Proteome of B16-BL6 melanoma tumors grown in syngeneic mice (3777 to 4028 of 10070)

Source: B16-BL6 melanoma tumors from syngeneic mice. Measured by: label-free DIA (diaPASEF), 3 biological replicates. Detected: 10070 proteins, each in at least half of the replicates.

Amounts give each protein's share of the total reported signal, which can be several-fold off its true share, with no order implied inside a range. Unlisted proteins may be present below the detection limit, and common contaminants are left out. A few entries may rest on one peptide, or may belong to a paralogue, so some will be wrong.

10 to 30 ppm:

| gene | accession | description |
| --- | --- | --- |
| Aatf | Q9JKX4 | Protein AATF |
| Acap2 | Q6ZQK5 | Arf-GAP with coiled-coil, ANK repeat and PH domain-containing protein 2 |
| Acox2 | Q9QXD1 | Peroxisomal acyl-coenzyme A oxidase 2 |
| Acox3 | Q9EPL9 | Peroxisomal acyl-coenzyme A oxidase 3 |
| Adhfe1 | Q8R0N6 | Hydroxyacid-oxoacid transhydrogenase, mitochondrial |
| Ahsa2 | Q8N9S3 | Activator of 90 kDa heat shock protein ATPase homolog 2 |
| Akt1s1 | Q9D1F4 | Proline-rich AKT1 substrate 1 |
| Anapc1 | P53995 | Anaphase-promoting complex subunit 1 |
| Angptl2 | Q9R045 | Angiopoietin-related protein 2 |
| Anln | Q8K298 | Anillin |
| Arfgap2 | Q99K28 | ADP-ribosylation factor GTPase-activating protein 2 |
| Arhgap29 | Q8CGF1 | Rho GTPase-activating protein 29 |
| Atg4b | Q8BGE6 | Cysteine protease ATG4B |
| Babam2 | Q8K3W0 | BRISC and BRCA1-A complex member 2 |
| Bag1 | Q60739 | BAG family molecular chaperone regulator 1 |
| Bcl7b | Q921K9 | B-cell CLL/lymphoma 7 protein family member B |
| Bdh1 | Q80XN0 | D-beta-hydroxybutyrate dehydrogenase, mitochondrial |
| Bles03 | Q8VD62 | UPF0696 protein C11orf68 homolog |
| Bri3 | P28662 | Membrane protein BRI3 |
| Btf3 | Q64152 | Transcription factor BTF3 |
| C1qb | P14106 | Complement C1q subcomponent subunit B |
| Cc2d1b | Q8BRN9 | Coiled-coil and C2 domain-containing protein 1B |
| Ccdc134 | Q8C7V8 | Coiled-coil domain-containing protein 134 |
| Ccdc86 | Q9JJ89 | Coiled-coil domain-containing protein 86 |
| Ccdc90b | Q8C3X2 | Coiled-coil domain-containing protein 90B, mitochondrial |
| Ccnk | O88874 | Cyclin-K |
| Cd276 | Q8VE98 | CD276 antigen |
| Cd93 | O89103 | Complement component C1q receptor |
| Cdh4 | P39038 | Cadherin-4 |
| Cdk16 | Q04735 | Cyclin-dependent kinase 16 |
| Cdk6 | Q64261 | Cyclin-dependent kinase 6 |
| Celf2 | Q9Z0H4 | CUGBP Elav-like family member 2 |
| Cemip2 | Q5FWI3 | Cell surface hyaluronidase |
| Cep170 | Q6A065 | Centrosomal protein of 170 kDa |
| Cetn3 | O35648 | Centrin-3 |
| Chaf1a | Q9QWF0 | Chromatin assembly factor 1 subunit A |
| Chst14 | Q80V53 | Carbohydrate sulfotransferase 14 |
| Clasp1 | Q80TV8 | CLIP-associating protein 1 |
| Clcn7 | O70496 | H(+)/Cl(-) exchange transporter 7 |
| Clip1 | Q922J3 | CAP-Gly domain-containing linker protein 1 |
| Clk4 | O35493 | Dual specificity protein kinase CLK4 |
| Cnot7 | Q60809 | CCR4-NOT transcription complex subunit 7 |
| Coa7 | Q921H9 | Cytochrome c oxidase assembly factor 7 |
| Commd4 | Q9CQ02 | COMM domain-containing protein 4 |
| Cox11 | Q6P8I6 | Cytochrome c oxidase assembly protein COX11, mitochondrial |
| Cox7a2l | Q61387 | Cytochrome c oxidase subunit 7A2-like, mitochondrial |
| Crip2 | Q9DCT8 | Cysteine-rich protein 2 |
| Crlf3 | Q9Z2L7 | Cytokine receptor-like factor 3 |
| Csnk1g3 | Q8C4X2 | Casein kinase I isoform gamma-3 |
| Csnk2a2 | O54833 | Casein kinase II subunit alpha' |
| Cstf1 | Q99LC2 | Cleavage stimulation factor subunit 1 |
| Ctr9 | Q62018 | RNA polymerase-associated protein CTR9 homolog |
| Cyp39a1 | Q9JKJ9 | 24-hydroxycholesterol 7-alpha-hydroxylase |
| Czib | Q8BHG2 | CXXC motif containing zinc binding protein |
| Dctn6 | Q9WUB4 | Dynactin subunit 6 |
| Def6 | Q8C2K1 | Differentially expressed in FDCP 6 |
| Degs1 | O09005 | Sphingolipid delta(4)-desaturase DES1 |
| Dennd10 | Q9D8N2 | DENN domain-containing protein 10 |
| Dnajb4 | Q9D832 | DnaJ homolog subfamily B member 4 |
| Dnajc16 | Q80TN4 | DnaJ homolog subfamily C member 16 |
| Dnajc24 | Q91ZF0 | DnaJ homolog subfamily C member 24 |
| Dph7 | Q9CYU6 | Diphthine methyltransferase |
| Drap1 | Q9D6N5 | Dr1-associated corepressor |
| Dusp3 | Q9D7X3 | Dual specificity protein phosphatase 3 |
| Dync2i1 | Q8C761 | Cytoplasmic dynein 2 intermediate chain 1 |
| Eif2ak2 | Q03963 | Interferon-induced, double-stranded RNA-activated protein kinase |
| Elac2 | Q80Y81 | Zinc phosphodiesterase ELAC protein 2 |
| Elmod2 | Q8BGF6 | ELMO domain-containing protein 2 |
| Enoph1 | Q8BGB7 | Enolase-phosphatase E1 |
| Epb41l3 | Q9WV92 | Band 4.1-like protein 3 |
| Epn2 | Q8CHU3 | Epsin-2 |
| Exoc2 | Q9D4H1 | Exocyst complex component 2 |
| Exoc7 | O35250 | Exocyst complex component 7 |
| Exosc8 | Q9D753 | Exosome complex component RRP43 |
| Eya3 | P97480 | Protein phosphatase EYA3 |
| Fahd1 | Q8R0F8 | Oxaloacetate tautomerase FAHD1, mitochondrial |
| Fahd2a | Q3TC72 | Oxaloacetate tautomerase Fahd2a, mitochondrial |
| Fanci | Q8K368 | Fanconi anemia group I protein homolog |
| Fastkd2 | Q922E6 | FAST kinase domain-containing protein 2, mitochondrial |
| Fkbp14 | P59024 | Peptidyl-prolyl cis-trans isomerase FKBP14 |
| Flad1 | Q8R123 | FAD synthase |
| Fnbp4 | Q6ZQ03 | Formin-binding protein 4 |
| Fndc3b | Q6NWW9 | Fibronectin type III domain-containing protein 3B |
| Frmd8 | Q3UFK8 | FERM domain-containing protein 8 |
| Gadd45gip1 | Q9CR59 | Large ribosomal subunit protein mL64 |
| Gale | Q8R059 | UDP-glucose 4-epimerase |
| Ggct | Q9D7X8 | Gamma-glutamylcyclotransferase |
| Gle1 | Q8R322 | mRNA export factor GLE1 |
| Glmn | Q8BZM1 | Glomulin |
| Glrx | Q9QUH0 | Glutaredoxin-1 |
| Gnb3 | Q61011 | Guanine nucleotide-binding protein G(I)/G(S)/G(T) subunit beta-3 |
| Gne | Q91WG8 | Bifunctional UDP-N-acetylglucosamine 2-epimerase/N-acetylmannosamine kinase |
| Gpat4 | Q8K2C8 | Glycerol-3-phosphate acyltransferase 4 |
| Gsk3a | Q2NL51 | Glycogen synthase kinase-3 alpha |
| Gtf2b | P62915 | Transcription initiation factor IIB |
| Gtf2f2 | Q8R0A0 | General transcription factor IIF subunit 2 |
| Hacl1 | Q9QXE0 | 2-hydroxyacyl-CoA lyase 1 |
| Hbb-b2 | P02089 | Hemoglobin subunit beta-2 |
| Hcls1 | P49710 | Hematopoietic lineage cell-specific protein |
| Hint2 | Q9D0S9 | Adenosine 5'-monophosphoramidase HINT2 |
| Hsbp1 | Q9CQZ1 | Heat shock factor-binding protein 1 |
| Iigp1 | Q9QZ85 | Interferon-inducible GTPase 1 |
| Ikbkb | O88351 | Inhibitor of nuclear factor kappa-B kinase subunit beta |
| Ints10 | Q8K2A7 | Integrator complex subunit 10 |
| Iscu | Q9D7P6 | Iron-sulfur cluster assembly enzyme ISCU |
| Itsn1 | Q9Z0R4 | Intersectin-1 |
| Jak1 | P52332 | Tyrosine-protein kinase JAK1 |
| Kank2 | Q8BX02 | KN motif and ankyrin repeat domain-containing protein 2 |
| Kctd12 | Q6WVG3 | BTB/POZ domain-containing protein KCTD12 |
| Kif2c | Q922S8 | Kinesin-like protein KIF2C |
| Kif4 | P33174 | Chromosome-associated kinesin KIF4 |
| Klhl9 | Q6ZPT1 | Kelch-like protein 9 |
| Laptm4a | Q60961 | Lysosomal-associated transmembrane protein 4A |
| Las1l | A2BE28 | Ribosomal biogenesis protein LAS1L |
| Limd1 | Q9QXD8 | LIM domain-containing protein 1 |
| Lrrc8a | Q80WG5 | Volume-regulated anion channel subunit LRRC8A |
| Lrrfip2 | Q91WK0 | Leucine-rich repeat flightless-interacting protein 2 |
| Lsm14a | Q8K2F8 | Protein LSM14 homolog A |
| Mad1l1 | Q9WTX8 | Mitotic spindle assembly checkpoint protein MAD1 |
| Maip1 | Q8BHE8 | m-AAA protease-interacting protein 1, mitochondrial |
| Man2c1 | Q91W89 | Alpha-mannosidase 2C1 |
| Map3k20 | Q9ESL4 | Mitogen-activated protein kinase kinase kinase 20 |
| Map3k4 | O08648 | Mitogen-activated protein kinase kinase kinase 4 |
| Mbd3 | Q9Z2D8 | Methyl-CpG-binding domain protein 3 |
| Mcrip1 | Q3UGS4 | Mapk-regulated corepressor-interacting protein 1 |
| Mcur1 | Q9CXD6 | Mitochondrial calcium uniporter regulator 1 |
| Mdc1 | Q5PSV9 | Mediator of DNA damage checkpoint protein 1 |
| Med12l | Q8BQM9 | Mediator of RNA polymerase II transcription subunit 12-like protein |
| Mgat4a | Q812G0 | Alpha-1,3-mannosyl-glycoprotein 4-beta-N-acetylglucosaminyltransferase A |
| Micos13 | Q8R404 | MICOS complex subunit MIC13 |
| Mios | Q8VE19 | GATOR2 complex protein MIOS |
| Mipep | A6H611 | Mitochondrial intermediate peptidase |
| Mmgt1 | Q8K273 | ER membrane protein complex subunit 5 |
| Mogat2 | Q80W94 | 2-acylglycerol O-acyltransferase 2 |
| Mrps33 | Q9D2R8 | Small ribosomal subunit protein mS33 |
| Mtif2 | Q91YJ5 | Translation initiation factor IF-2, mitochondrial |
| Mtx2 | O88441 | Metaxin-2 |
| Mxra7 | Q9CZH7 | Matrix-remodeling-associated protein 7 |
| Mzt1 | Q8BUR9 | Mitotic-spindle organizing protein 1 |
| Nacc1 | Q7TSZ8 | Nucleus accumbens-associated protein 1 |
| Nedd1 | P33215 | Protein NEDD1 |
| Nemp1 | Q6ZQE4 | Nuclear envelope integral membrane protein 1 |
| Nob1 | Q8BW10 | RNA-binding protein NOB1 |
| Nt5c | Q9JM14 | 5'(3')-deoxyribonucleotidase, cytosolic type |
| Oaf | Q8QZR4 | Out at first protein homolog |
| Ormdl1 | Q921I0 | ORM1-like protein 1 |
| Ostf1 | Q62422 | Osteoclast-stimulating factor 1 |
| Otud4 | B2RRE7 | OTU domain-containing protein 4 |
| Oxr1 | Q4KMM3 | Oxidation resistance protein 1 |
| P01647 | P01647 | Ig kappa chain V-V region HP 124E1 |
| Pafah2 | Q8VDG7 | Platelet-activating factor acetylhydrolase 2, cytoplasmic |
| Pald1 | P70261 | Paladin |
| Papss1 | Q60967 | Bifunctional 3'-phosphoadenosine 5'-phosphosulfate synthase 1 |
| Pcnx4 | Q3UVY5 | Pecanex-like protein 4 |
| Pde6b | P23440 | Rod cGMP-specific 3',5'-cyclic phosphodiesterase subunit beta |
| Pdzd11 | Q9CZG9 | PDZ domain-containing protein 11 |
| Peds1 | Q99LQ7 | Plasmanylethanolamine desaturase 1 |
| Pex1 | Q5BL07 | Peroxisomal ATPase PEX1 |
| Pgpep1 | Q9ESW8 | Pyroglutamyl-peptidase 1 |
| Phf14 | Q9D4H9 | PHD finger protein 14 |
| Pih1d1 | Q9CQJ2 | PIH1 domain-containing protein 1 |
| Plcb3 | P51432 | 1-phosphatidylinositol 4,5-bisphosphate phosphodiesterase beta-3 |
| Plekho2 | Q8K124 | Pleckstrin homology domain-containing family O member 2 |
| Plscr3 | Q9JIZ9 | Phospholipid scramblase 3 |
| Pmvk | Q9D1G2 | Phosphomevalonate kinase |
| Polr2g | P62488 | DNA-directed RNA polymerase II subunit RPB7 |
| Pop4 | Q9CR08 | Ribonuclease P protein subunit p29 |
| Ppp1r37 | Q8BKR5 | Protein phosphatase 1 regulatory subunit 37 |
| Ppp2r5a | Q6PD03 | Serine/threonine-protein phosphatase 2A 56 kDa regulatory subunit alpha isoform |
| Pradc1 | Q9D9N8 | Protease-associated domain-containing protein 1 |
| Prkab1 | Q9R078 | 5'-AMP-activated protein kinase subunit beta-1 |
| Prkci | Q62074 | Protein kinase C iota type |
| Psmf1 | Q8BHL8 | Proteasome inhibitor PI31 subunit |
| Ptgr2 | Q8VDQ1 | Prostaglandin reductase 2 |
| Ptpmt1 | Q66GT5 | Phosphatidylglycerophosphatase and protein-tyrosine phosphatase 1 |
| Q8VE95 | Q8VE95 | UPF0598 protein C8orf82 homolog |
| Qdpr | Q8BVI4 | Dihydropteridine reductase |
| Qpctl | Q8BH73 | Glutaminyl-peptide cyclotransferase-like protein |
| Rabl3 | Q9D4V7 | Rab-like protein 3 |
| Rap2c | Q8BU31 | Ras-related protein Rap-2c |
| Rassf2 | Q8BMS9 | Ras association domain-containing protein 2 |
| Rela | Q04207 | Transcription factor p65 |
| Rfc5 | Q9D0F6 | Replication factor C subunit 5 |
| Rhd | Q8CF94 | Blood group Rh(D) polypeptide |
| Rmdn1 | Q9DCV4 | Regulator of microtubule dynamics protein 1 |
| Rnf123 | Q5XPI3 | E3 ubiquitin-protein ligase RNF123 |
| Rnf14 | Q9JI90 | E3 ubiquitin-protein ligase RNF14 |
| Rnf20 | Q5DTM8 | E3 ubiquitin-protein ligase BRE1A |
| Rnf40 | Q3U319 | E3 ubiquitin-protein ligase BRE1B |
| Rprd2 | Q6NXI6 | Regulation of nuclear pre-mRNA domain-containing protein 2 |
| Rptor | Q8K4Q0 | Regulatory-associated protein of mTOR |
| Rrp15 | Q9CYX7 | RRP15-like protein |
| Rsad2 | Q8CBB9 | S-adenosylmethionine-dependent nucleotide dehydratase RSAD2 |
| Rwdd4 | Q9CPR1 | RWD domain-containing protein 4 |
| S100a11 | P50543 | Protein S100-A11 |
| Sdf4 | Q61112 | 45 kDa calcium-binding protein |
| Sec16a | E9QAT4 | Protein transport protein Sec16A |
| Sema4c | Q64151 | Semaphorin-4C |
| Serpind1 | P49182 | Heparin cofactor 2 |
| Serpinf1 | P97298 | Pigment epithelium-derived factor |
| Sfxn5 | Q925N0 | Sideroflexin-5 |
| Sil1 | Q9EPK6 | Nucleotide exchange factor SIL1 |
| Slc35a2 | Q9R0M8 | UDP-galactose translocator |
| Slc35b1 | P97858 | Solute carrier family 35 member B1 |
| Slc43a2 | Q8CGA3 | Large neutral amino acids transporter small subunit 4 |
| Smad4 | P97471 | Mothers against decapentaplegic homolog 4 |
| Smarcd2 | Q99JR8 | SWI/SNF-related matrix-associated actin-dependent regulator of chromatin subfamily D member 2 |
| Snap47 | Q8R570 | Synaptosomal-associated protein 47 |
| St3gal5 | O88829 | Lactosylceramide alpha-2,3-sialyltransferase |
| Stk39 | Q9Z1W9 | STE20/SPS1-related proline-alanine-rich protein kinase |
| Stx17 | Q9D0I4 | Syntaxin-17 |
| Surf1 | P09925 | Surfeit locus protein 1 |
| Syap1 | Q9D5V6 | Synapse-associated protein 1 |
| Sytl2 | Q99N50 | Synaptotagmin-like protein 2 |
| Tapbpl | Q8VD31 | Tapasin-related protein |
| Tarbp2 | P97473 | RISC-loading complex subunit TARBP2 |
| Tbc1d13 | Q8R3D1 | TBC1 domain family member 13 |
| Tbc1d4 | Q8BYJ6 | TBC1 domain family member 4 |
| Tes | P47226 | Testin |
| Tfam | P40630 | Transcription factor A, mitochondrial |
| Thoc3 | Q8VE80 | THO complex subunit 3 |
| Timm21 | Q8CCM6 | Mitochondrial import inner membrane translocase subunit Tim21 |
| Tm2d3 | Q8BJ83 | TM2 domain-containing protein 3 |
| Tmem120a | Q8C1E7 | Transmembrane protein 120A |
| Tmem131 | O70472 | Transmembrane protein 131 |
| Tmem177 | Q8BPE4 | Transmembrane protein 177 |
| Tmem192 | Q9CXT7 | Transmembrane protein 192 |
| Tmem209 | Q8BRG8 | Transmembrane protein 209 |
| Trappc12 | Q8K2L8 | Trafficking protein particle complex subunit 12 |
| Trim32 | Q8CH72 | E3 ubiquitin-protein ligase TRIM32 |
| Trmt11 | Q9CWH5 | tRNA (guanine(10)-N(2))-methyltransferase TRMT11 |
| Tsr1 | Q5SWD9 | Pre-rRNA-processing protein TSR1 homolog |
| Twf2 | Q9Z0P5 | Twinfilin-2 |
| Ubap2 | Q91VX2 | Ubiquitin-associated protein 2 |
| Ube2r2 | Q6ZWZ2 | Ubiquitin-conjugating enzyme E2 R2 |
| Uck2 | Q99PM9 | Uridine-cytidine kinase 2 |
| Uckl1 | Q91YL3 | Uridine-cytidine kinase-like 1 |
| Utp14a | Q640M1 | U3 small nucleolar RNA-associated protein 14 homolog A |
| Vamp4 | O70480 | Vesicle-associated membrane protein 4 |
| Vps18 | Q8R307 | Vacuolar protein sorting-associated protein 18 homolog |
| Washc2 | Q6PGL7 | WASH complex subunit 2 |
| Wdr33 | Q8K4P0 | pre-mRNA 3' end processing protein WDR33 |
| Wipi2 | Q80W47 | WD repeat domain phosphoinositide-interacting protein 2 |
| Wwox | Q91WL8 | WW domain-containing oxidoreductase |
| Xpo4 | Q9ESJ0 | Exportin-4 |
| Yif1b | Q9CX30 | Protein YIF1B |
| Zftraf1 | P0DW87 | Zinc finger TRAF-type-containing protein 1 |
| Znf22 | Q9ERU3 | Zinc finger protein 22 |
| Znf518b | B2RRE4 | Zinc finger protein 518B |
| Znf800 | Q0VEE6 | Zinc finger protein 800 |
| Zswim8 | Q3UHH1 | Zinc finger SWIM domain-containing protein 8 |
| Zxdc | Q8C8V1 | Zinc finger protein ZXDC |